**PF3D7_1225500 – Small subunit rRNA processing factor, putative, Plasmodium falciparum**

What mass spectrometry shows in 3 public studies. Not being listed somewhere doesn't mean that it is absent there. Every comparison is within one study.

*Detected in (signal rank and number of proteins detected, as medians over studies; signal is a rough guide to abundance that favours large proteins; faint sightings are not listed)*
  asexual blood stage (Plasmodium falciparum with Homo sapiens)	no. 2100 of 5900 (1 study)
  cultured cells	no. 1800 of 3800 (2 studies, 1200 to 2400)
  gametocytes	no. 2200 of 4300 (1 study)

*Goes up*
  Plasmodium falciparum parasites in cultured human red blood cells, whole cell lysate | GID2 knockout vs wild type | 1.5x (n=5)